## Cricetulus griseus I79_010783 – Transcription elongation factor SPT5

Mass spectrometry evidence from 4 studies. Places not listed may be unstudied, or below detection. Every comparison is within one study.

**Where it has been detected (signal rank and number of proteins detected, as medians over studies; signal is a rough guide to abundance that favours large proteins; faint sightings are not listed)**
CHO-K1GS cells  no. 700 of 4700 (1 study)
CHO-K1 cells  no. 790 of 4400 (3 studies, 300 to 1200)
CHO cells  no. 560 of 1100 (1 study)